== Drosophila melanogaster Top1 (DNA topoisomerase 1) ==

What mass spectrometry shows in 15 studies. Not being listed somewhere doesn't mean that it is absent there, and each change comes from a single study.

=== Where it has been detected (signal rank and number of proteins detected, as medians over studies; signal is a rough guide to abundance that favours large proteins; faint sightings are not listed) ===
  S2R+ cells: no. 1600 of 4200 (1 study)
  larva: no. 1800 of 5100 (2 studies, 1700 to 1900)
  prepupa: no. 2500 of 6900 (1 study)
  testis: no. 2500 of 5700 (1 study)
  head: no. 3100 of 5800 (2 studies, 2900 to 3300)

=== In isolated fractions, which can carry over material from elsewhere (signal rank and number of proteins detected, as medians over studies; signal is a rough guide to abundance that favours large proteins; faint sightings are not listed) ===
  embryo, nucleus: no. 370 of 3600 (1 study)
  embryo, nuclear matrix: no. 260 of 1300 (1 study)
  Kc167 cells, nucleus: no. 690 of 3600 (1 study)
  L2-4 cells, final pellet: no. 970 of 3300 (1 study)

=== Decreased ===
  dissected guts of adult female Drosophila melanogaster; P. entomophila infection (16 h) vs uninfected: 1.6x (n=5)

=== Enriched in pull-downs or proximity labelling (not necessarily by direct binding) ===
  NeutrAvidin pull-downs of biotinylated proteins from fat body of Drosophila melanogaster larvae 0 h after wing imaginal disc ablation; cytosolic V5-TurboID vs lacZ without TurboID: 3.5x (n=3)
  anti-FLAG pull-downs from Drosophila melanogaster ovaries; H2A.Z-FlagHA pull-down vs control pull-down: 12x (n=3)
  nucleic acid affinity pull-downs from lysates of Drosophila melanogaster S2 cells; double-stranded ISD vs single-stranded ISD DNA: 25x (n=3)
  nucleic acid affinity pull-downs from lysates of whole Drosophila melanogaster flies; double-stranded ISD vs single-stranded ISD DNA: 660x (n=3)

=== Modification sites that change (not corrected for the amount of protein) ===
  K383 SUMOylation (diGly remnant on lysine) (P30189): ovaries of adult Drosophila melanogaster, Ni-affinity purified and K-GG enriched; 6xHis-SUMO-TR pull-down vs wild-type control pull-down: 12x higher (n=3)